# 37S ribosomal protein S35, mitochondrial (CTHT_0011390) in Chaetomium thermophilum [G0S0V6]

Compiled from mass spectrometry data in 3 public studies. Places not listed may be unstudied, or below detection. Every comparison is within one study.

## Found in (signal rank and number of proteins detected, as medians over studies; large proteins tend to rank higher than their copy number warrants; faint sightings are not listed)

* mycelium	rank 860 of 3700 (1 study)
* cultured cells	rank 1600 of 5000 (1 study)

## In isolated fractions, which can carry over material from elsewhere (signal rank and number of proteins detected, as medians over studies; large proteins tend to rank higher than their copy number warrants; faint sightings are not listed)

* cultured cells, high-molecular-weight SEC fractions	rank 670 of 3000 (1 study)